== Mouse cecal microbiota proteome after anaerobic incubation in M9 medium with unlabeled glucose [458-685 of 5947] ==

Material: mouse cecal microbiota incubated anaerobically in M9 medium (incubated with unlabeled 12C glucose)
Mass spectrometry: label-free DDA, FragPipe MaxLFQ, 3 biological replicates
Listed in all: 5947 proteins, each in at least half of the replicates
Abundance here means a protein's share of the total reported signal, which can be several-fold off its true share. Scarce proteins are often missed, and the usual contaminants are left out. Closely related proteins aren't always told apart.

rank,id,description,amount (ppm),detected_in
458,MGYG000321712_01628,Elongation factor G,430,3/3
459,MGYG000345816_00686,hypothetical protein,430,3/3
460,MGYG000323144_01308,NADP-reducing hydrogenase subunit HndA,430,3/3
461,MGYG000405729_00887,hypothetical protein,430,3/3
462,MGYG000361130_02452,Pyruvate:ferredoxin oxidoreductase,430,3/3
463,MGYG000362887_01334,Aspartate-semialdehyde dehydrogenase,430,3/3
464,MGYG000383148_01616,hypothetical protein,430,3/3
465,MGYG000328069_01214,Argininosuccinate synthase,430,3/3
466,MGYG000345990_00726,30S ribosomal protein S6,420,3/3
467,MGYG000335161_03472,Phosphoenolpyruvate carboxykinase (ATP),420,3/3
468,MGYG000329437_00857,"Pyruvate, phosphate dikinase",420,3/3
469,MGYG000368129_02328,Formyl-CoA:oxalate CoA-transferase,420,3/3
470,MGYG000411679_02488,50S ribosomal protein L18,420,3/3
471,MGYG000408278_01087,50S ribosomal protein L10,420,3/3
472,MGYG000394675_00612,"Acyl-CoA dehydrogenase, short-chain specific",420,3/3
473,MGYG000349595_00695,[LysW]-aminoadipate semialdehyde transaminase,420,3/3
474,MGYG000385589_01237,Elongation factor Ts,420,3/3
475,MGYG000331201_03155,Butyryl-CoA:acetate CoA-transferase,420,3/3
476,MGYG000430084_01233,Trigger factor,420,3/3
477,MGYG000328617_02340,Glyceraldehyde-3-phosphate dehydrogenase,410,3/3
478,MGYG000340796_00549,Triosephosphate isomerase,410,3/3
479,MGYG000407876_01164,"Formate dehydrogenase, mitochondrial",410,3/3
480,MGYG000365101_00546,50S ribosomal protein L2,410,3/3
481,MGYG000393127_00907,"Acyl-CoA dehydrogenase, short-chain specific",410,3/3
482,MGYG000413716_01258,50S ribosomal protein L7/L12,410,3/3
483,MGYG000402124_01727,50S ribosomal protein L30,410,3/3
484,MGYG000324474_02013,Cell shape-determining protein Mbl,410,3/3
485,MGYG000408278_01422,hypothetical protein,400,3/3
486,MGYG000358934_02983,putative epimerase/dehydratase,400,3/3
487,MGYG000324663_01577,Pyrophosphate--fructose 6-phosphate 1-phosphotransferase,400,3/3
488,MGYG000431186_00257,Elongation factor Tu-B,400,3/3
489,MGYG000325310_01827,Rubrerythrin,400,3/3
490,MGYG000371766_01645,Carbamoyl-phosphate synthase large chain,400,3/3
491,MGYG000334469_01353,50S ribosomal protein L2,400,3/3
492,MGYG000422778_03004,hypothetical protein,400,3/3
493,MGYG000346396_01820,UDP-3-O-acyl-N-acetylglucosamine deacetylase,400,3/3
494,MGYG000430435_00566,30S ribosomal protein S7,400,3/3
495,MGYG000366626_00855,30S ribosomal protein S2,400,3/3
496,MGYG000323244_01462,Pyruvate:ferredoxin oxidoreductase,400,3/3
497,MGYG000362006_02352,Argininosuccinate synthase,400,3/3
498,MGYG000354815_00367,hypothetical protein,400,3/3
499,MGYG000328957_00359,Urease accessory protein UreG,390,3/3
500,MGYG000325310_00297,50S ribosomal protein L9,390,3/3
501,MGYG000325415_01532,30S ribosomal protein S12,390,3/3
502,MGYG000398408_00436,TonB-dependent receptor P3,390,3/3
503,MGYG000325315_01502,Fumarate reductase iron-sulfur subunit,390,3/3
504,MGYG000363479_01203,50S ribosomal protein L6,390,3/3
505,MGYG000428841_01589,hypothetical protein,390,3/3
506,MGYG000394035_00162,Cell shape-determining protein Mbl,390,3/3
507,MGYG000342278_01911,hypothetical protein,390,3/3
508,MGYG000359551_02385,"Pyruvate, phosphate dikinase",390,3/3
509,MGYG000340547_01878,Transcription termination/antitermination protein NusA,390,3/3
510,MGYG000434449_01539,50S ribosomal protein L24,390,3/3
511,MGYG000325622_01952,TonB-dependent receptor P39,390,3/3
512,MGYG000355484_00578,50S ribosomal protein L5,390,3/3
513,MGYG000334353_02673,"Pyruvate, phosphate dikinase",390,3/3
514,MGYG000396401_02378,hypothetical protein,390,3/3
515,MGYG000406386_00901,Trigger factor,380,3/3
516,MGYG000393969_01207,2-oxoglutarate oxidoreductase subunit KorA,380,3/3
517,MGYG000388942_01194,30S ribosomal protein S9,380,3/3
518,MGYG000359866_01963,"Pyruvate, phosphate dikinase",380,3/3
519,MGYG000410545_00201,Elongation factor Tu,380,3/3
520,MGYG000332227_02029,Thiol peroxidase,380,3/3
521,MGYG000323440_00825,Chaperone protein HtpG,380,3/3
522,MGYG000343141_01104,"Acyl-CoA dehydrogenase, short-chain specific",380,3/3
523,MGYG000327386_01897,hypothetical protein,380,3/3
524,MGYG000340927_01122,Ketol-acid reductoisomerase (NADP(+)),380,3/3
525,MGYG000336815_00264,Phosphoglycerate kinase,380,3/3
526,MGYG000370397_01878,Lysine-sensitive aspartokinase 3,380,3/3
527,MGYG000325315_00354,Glucose-6-phosphate isomerase,370,3/3
528,MGYG000372428_02867,Putative acetolactate synthase small subunit,370,3/3
529,MGYG000410295_01417,Reverse rubrerythrin-1,370,3/3
530,MGYG000324885_02508,Oxaloacetate decarboxylase alpha chain,370,3/3
531,MGYG000390346_02136,Bifunctional purine biosynthesis protein PurH,370,3/3
532,MGYG000322902_01626,Ketol-acid reductoisomerase (NADP(+)),370,3/3
533,MGYG000336243_00306,hypothetical protein,370,3/3
534,MGYG000365101_02245,Caffeyl-CoA reductase-Etf complex subunit CarE,370,3/3
535,MGYG000323080_02891,30S ribosomal protein S4,370,3/3
536,MGYG000329531_01123,hypothetical protein,370,3/3
537,MGYG000373958_00155,D-galactose-binding periplasmic protein,370,3/3
538,MGYG000325108_01010,hypothetical protein,370,3/3
539,MGYG000369150_01863,Transaldolase,370,3/3
540,MGYG000347457_01481,50S ribosomal protein L3,370,3/3
541,MGYG000358934_02625,Efflux pump periplasmic linker BepF,370,3/3
542,MGYG000334182_00027,Cell division protein FtsZ,360,3/3
543,MGYG000431576_00600,Triosephosphate isomerase,360,3/3
544,MGYG000411849_01144,Glyceraldehyde-3-phosphate dehydrogenase,360,3/3
545,MGYG000374319_00115,hypothetical protein,360,3/3
546,MGYG000322111_01176,Enolase,360,3/3
547,MGYG000345500_00952,30S ribosomal protein S2,360,3/3
548,MGYG000334460_00231,50S ribosomal protein L7/L12,360,3/3
549,MGYG000327462_01160,50S ribosomal protein L2,360,3/3
550,MGYG000368938_01299,Methylmalonyl-CoA carboxyltransferase 5S subunit,360,3/3
551,MGYG000402208_02130,ATP-dependent Clp protease proteolytic subunit,360,3/3
552,MGYG000349000_01327,30S ribosomal protein S21,360,3/3
553,MGYG000361802_00864,DNA-directed RNA polymerase subunit alpha,360,3/3
554,MGYG000323327_01751,30S ribosomal protein S10,360,3/3
555,MGYG000370852_02004,hypothetical protein,360,3/3
556,MGYG000323042_00920,Elongation factor Tu,360,3/3
557,MGYG000345803_01303,Purine nucleoside phosphorylase 1,360,3/3
558,MGYG000330231_01143,50S ribosomal protein L18,360,3/3
559,MGYG000324470_01972,1-(5-phosphoribosyl)-5-[(5-phosphoribosylamino)methylideneamino] imidazole-4-carboxamide isomerase,350,3/3
560,MGYG000324474_00895,GTP-binding protein TypA/BipA,350,3/3
561,MGYG000427203_01069,"2,3-bisphosphoglycerate-independent phosphoglycerate mutase",350,3/3
562,MGYG000425378_01837,Anaerobic nitric oxide reductase flavorubredoxin,350,3/3
563,MGYG000346926_02700,Glyceraldehyde-3-phosphate dehydrogenase,350,3/3
564,MGYG000360857_01801,60 kDa chaperonin,350,3/3
565,MGYG000352536_00605,Oligosaccharides import ATP-binding protein MsmX,350,3/3
566,MGYG000385096_01742,50S ribosomal protein L7/L12,350,3/3
567,MGYG000396917_02175,3-oxoacyl-[acyl-carrier-protein] synthase 3,350,3/3
568,MGYG000324184_01742,ATP-dependent 6-phosphofructokinase,350,3/3
569,MGYG000328454_02829,Trigger factor,350,3/3
570,MGYG000322906_02441,Multiple sugar-binding periplasmic receptor ChvE,350,3/3
571,MGYG000431136_01334,Glyceraldehyde-3-phosphate dehydrogenase,350,3/3
572,MGYG000325369_00219,"Fumarate hydratase class I, aerobic",350,3/3
573,MGYG000325437_00179,hypothetical protein,350,3/3
574,MGYG000425258_00858,30S ribosomal protein S8,350,3/3
575,MGYG000375822_01711,30S ribosomal protein S8,350,3/3
576,MGYG000340526_01367,NAD(P)-specific glutamate dehydrogenase,350,3/3
577,MGYG000343557_00948,50S ribosomal protein L20,350,3/3
578,MGYG000374319_00078,Triosephosphate isomerase,350,3/3
579,MGYG000427194_00277,50S ribosomal protein L6,350,3/3
580,MGYG000381112_00034,30S ribosomal protein S19,350,3/3
581,MGYG000322786_00496,50S ribosomal protein L13,350,3/3
582,MGYG000355100_00447,Phosphoribosylformylglycinamidine cyclo-ligase,350,3/3
583,MGYG000413566_00453,Cysteine synthase,350,3/3
584,MGYG000347804_01898,hypothetical protein,340,3/3
585,MGYG000385515_00534,Bifunctional PGK/TIM,340,2/3
586,MGYG000430084_00773,hypothetical protein,340,3/3
587,MGYG000346033_00541,hypothetical protein,340,3/3
588,MGYG000345398_01638,50S ribosomal protein L2,340,3/3
589,MGYG000328278_02538,hypothetical protein,340,3/3
590,MGYG000421604_02013,"Acyl-CoA dehydrogenase, short-chain specific",340,3/3
591,MGYG000352084_01546,Oligosaccharides import ATP-binding protein MsmX,340,3/3
592,MGYG000323317_01058,50S ribosomal protein L2,340,3/3
593,MGYG000336265_00344,Glyceraldehyde-3-phosphate dehydrogenase,340,3/3
594,MGYG000323474_03010,50S ribosomal protein L15,340,3/3
595,MGYG000328064_01786,Ethylmalonyl-CoA/methylmalonyl-CoA epimerase,340,3/3
596,MGYG000322002_01714,50S ribosomal protein L15,340,2/3
597,MGYG000328953_01921,50S ribosomal protein L4,340,3/3
598,MGYG000407455_01756,Short-chain-enoyl-CoA hydratase,340,3/3
599,MGYG000410800_00281,hypothetical protein,340,3/3
600,MGYG000327199_01720,Formate acetyltransferase,340,3/3
601,MGYG000325475_00042,2-oxoglutarate oxidoreductase subunit KorB,340,3/3
602,MGYG000407455_00794,Phospho-2-dehydro-3-deoxyheptonate aldolase,330,3/3
603,MGYG000322248_00965,"Pyruvate, phosphate dikinase",330,3/3
604,MGYG000384035_01857,Aminopeptidase E,330,3/3
605,MGYG000362887_00667,hypothetical protein,330,3/3
606,MGYG000332346_00379,Phosphocarrier protein HPr,330,3/3
607,MGYG000334220_00392,hypothetical protein,330,3/3
608,MGYG000377274_02358,Alanine--tRNA ligase,330,3/3
609,MGYG000330780_00855,30S ribosomal protein S5,330,3/3
610,MGYG000325108_01285,Isocitrate dehydrogenase,330,3/3
611,MGYG000403891_00948,Triosephosphate isomerase,330,3/3
612,MGYG000340547_01144,ATP-dependent Clp protease proteolytic subunit,330,3/3
613,MGYG000410228_00854,30S ribosomal protein S13,330,3/3
614,MGYG000327386_01442,Argininosuccinate lyase,330,3/3
615,MGYG000326078_00755,2-oxoglutarate oxidoreductase subunit KorA,330,3/3
616,MGYG000372737_00073,Caffeyl-CoA reductase-Etf complex subunit CarD,330,3/3
617,MGYG000332220_00570,Phosphoglycerate kinase,330,3/3
618,MGYG000329272_02925,hypothetical protein,330,3/3
619,MGYG000337870_01223,DNA-directed RNA polymerase subunit beta',330,3/3
620,MGYG000352374_02123,hypothetical protein,330,3/3
621,MGYG000423171_01854,Oligosaccharides import ATP-binding protein MsmX,330,3/3
622,MGYG000381803_02760,10 kDa chaperonin,330,3/3
623,MGYG000429052_01870,Glycogen synthase,320,3/3
624,MGYG000327170_02353,60 kDa chaperonin,320,3/3
625,MGYG000411849_00991,Methionine-binding lipoprotein MetQ,320,3/3
626,MGYG000343557_00263,50S ribosomal protein L1,320,3/3
627,MGYG000329473_02414,Glutamine--fructose-6-phosphate aminotransferase [isomerizing],320,3/3
628,MGYG000322357_01193,Corrinoid/iron-sulfur protein large subunit,320,3/3
629,MGYG000322618_01330,D-galactose-binding periplasmic protein,320,3/3
630,MGYG000429415_02153,hypothetical protein,320,3/3
631,MGYG000337339_01503,Urease subunit beta,320,3/3
632,MGYG000321863_00255,Elongation factor Tu,320,3/3
633,MGYG000324852_01557,50S ribosomal protein L1,320,3/3
634,MGYG000334639_01827,Fumarate reductase iron-sulfur subunit,320,3/3
635,MGYG000325572_01907,Glucose-6-phosphate isomerase,320,3/3
636,MGYG000365739_02480,Fructose-bisphosphate aldolase,320,3/3
637,MGYG000323358_00302,Glyceraldehyde-3-phosphate dehydrogenase,320,3/3
638,MGYG000322786_00527,50S ribosomal protein L23,320,3/3
639,MGYG000321824_00405,"Acyl-CoA dehydrogenase, short-chain specific",320,3/3
640,MGYG000328581_01976,hypothetical protein,320,3/3
641,MGYG000322146_01016,"Acyl-CoA dehydrogenase, short-chain specific",320,3/3
642,MGYG000357287_00149,Chaperone protein DnaK,320,3/3
643,MGYG000321992_02595,50S ribosomal protein L29,320,3/3
644,MGYG000364432_01720,Beta sliding clamp,320,3/3
645,MGYG000330410_01704,10 kDa chaperonin,310,3/3
646,MGYG000412059_01703,Pyruvate kinase,310,3/3
647,MGYG000342789_00435,ATP synthase subunit beta,310,3/3
648,MGYG000385947_00609,30S ribosomal protein S13,310,3/3
649,MGYG000393969_00082,3-oxoacyl-[acyl-carrier-protein] synthase 2,310,3/3
650,MGYG000333347_00137,Inosine-5'-monophosphate dehydrogenase,310,3/3
651,MGYG000350713_01718,60 kDa chaperonin,310,3/3
652,MGYG000324818_00486,NADP-specific glutamate dehydrogenase,310,3/3
653,MGYG000329260_01497,Acryloyl-CoA reductase electron transfer subunit beta,310,3/3
654,MGYG000410493_00085,Glyceraldehyde-3-phosphate dehydrogenase,310,3/3
655,MGYG000326328_00829,"dTDP-4-amino-4,6-dideoxy-D-glucose transaminase",310,3/3
656,MGYG000334182_00241,30S ribosomal protein S16,310,3/3
657,MGYG000362578_00654,N-succinylornithine carbamoyltransferase,310,3/3
658,MGYG000394007_00916,hypothetical protein,310,3/3
659,MGYG000432221_00413,"Pyruvate, phosphate dikinase",310,3/3
660,MGYG000331201_00174,30S ribosomal protein S6,310,3/3
661,MGYG000324144_01798,Pyruvate:ferredoxin oxidoreductase,310,3/3
662,MGYG000377274_01509,Transcriptional regulatory protein OmpR,310,3/3
663,MGYG000379898_00774,50S ribosomal protein L19,310,3/3
664,MGYG000365786_01183,Glyceraldehyde-3-phosphate dehydrogenase,310,3/3
665,MGYG000428721_00164,ATP phosphoribosyltransferase,310,3/3
666,MGYG000356067_00070,50S ribosomal protein L10,310,2/3
667,MGYG000338133_01542,Protein GrpE,310,3/3
668,MGYG000363484_01680,Dihydroxy-acid dehydratase,310,3/3
669,MGYG000342946_01517,Ferredoxin-dependent glutamate synthase 1,310,3/3
670,MGYG000361936_01091,hypothetical protein,310,3/3
671,MGYG000368024_02556,Adenylosuccinate synthetase,310,3/3
672,MGYG000427194_00230,DNA-directed RNA polymerase subunit beta',300,3/3
673,MGYG000327181_03773,Elongation factor Tu,300,3/3
674,MGYG000379898_00020,Pyruvate:ferredoxin oxidoreductase,300,3/3
675,MGYG000328421_01901,hypothetical protein,300,3/3
676,MGYG000376279_00411,Formate--tetrahydrofolate ligase,300,3/3
677,MGYG000335531_01406,30S ribosomal protein S10,300,3/3
678,MGYG000323086_02379,DNA-binding protein HU,300,3/3
679,MGYG000327014_02286,hypothetical protein,300,3/3
680,MGYG000382208_02084,"Acyl-CoA dehydrogenase, short-chain specific",300,3/3
681,MGYG000326072_00281,50S ribosomal protein L7/L12,300,3/3
682,MGYG000380719_00896,Pyrophosphate--fructose 6-phosphate 1-phosphotransferase,300,3/3
683,MGYG000323086_00261,hypothetical protein,300,3/3
684,MGYG000388537_00519,Glycine--tRNA ligase,300,3/3
685,MGYG000326044_00963,Phosphoglycerate kinase,300,3/3